== PA14_71900 – YjiS-like domain-containing protein, Pseudomonas aeruginosa [A0A0H2ZJN5] ==

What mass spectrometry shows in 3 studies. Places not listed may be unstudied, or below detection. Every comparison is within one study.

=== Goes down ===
Pseudomonas aeruginosa PA14 cells grown in metal-replete chemically defined medium; 10 µM calprotectin vs untreated: 1.6x (n=5)
Pseudomonas aeruginosa UCBPP-PA14 cells in MOPS minimal medium; nutrient-replete growth vs 48 h nitrogen starvation: 15x (n=4)
Pseudomonas aeruginosa PA14 liquid cultures; 3 h vs 1 h of growth: 2.5x (n=4)
Pseudomonas aeruginosa PA14 liquid cultures; 6 h vs 1 h of growth: 2.2x (n=4)